## Sus scrofa SAA4, Serum amyloid A-4 protein

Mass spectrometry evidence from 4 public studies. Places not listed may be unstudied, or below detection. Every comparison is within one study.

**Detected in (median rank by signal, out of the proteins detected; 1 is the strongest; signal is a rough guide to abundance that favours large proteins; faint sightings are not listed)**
- blood plasma | rank 150 of 1000 (1 study)
- blood serum | rank 180 of 320 (1 study)
- granulosa cells | rank 1900 of 3100 (1 study)

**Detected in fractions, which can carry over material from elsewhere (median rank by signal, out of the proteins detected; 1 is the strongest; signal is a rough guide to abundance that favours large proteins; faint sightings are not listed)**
- blood plasma, depleted of abundant proteins | rank 120 of 1100 (1 study)